## Isocytosine

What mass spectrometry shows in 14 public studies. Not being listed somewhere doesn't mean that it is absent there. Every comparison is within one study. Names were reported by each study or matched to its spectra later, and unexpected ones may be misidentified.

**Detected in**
- blood serum (Canis lupus familiaris)  2 studies
- whole animal (Aphaenogaster picea)  1 study
- uterine fluid (Bos taurus)  1 study
- root (Cynodon transvaalensis with Belonolaimus longicaudatus)  1 study
- fruit (Eriobotrya japonica)  1 study
- HT-29 cells (Homo sapiens)  1 study
- breast milk (Homo sapiens)  1 study
- cecal contents (Mus musculus)  1 study
- cecal contents (Mus musculus with Eggerthella lenta)  1 study
- large intestine contents (Mus musculus)  1 study
- large intestine contents (Mus musculus with Eggerthella lenta)  1 study
- small intestine contents (Mus musculus)  1 study
- small intestine contents (Mus musculus with Eggerthella lenta)  1 study
- liver (Mus musculus)  1 study
- brain (Rattus norvegicus)  1 study
- flag leaf (Triticum aestivum)  1 study
- stromatolite mat (microbial community)  1 study

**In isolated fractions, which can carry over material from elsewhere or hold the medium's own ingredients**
- cultured cells, ethyl acetate extract of culture broth (Escherichia coli)  1 study
- breast milk, fat fraction (Homo sapiens)  1 study
- breast milk, skim fraction (Homo sapiens)  1 study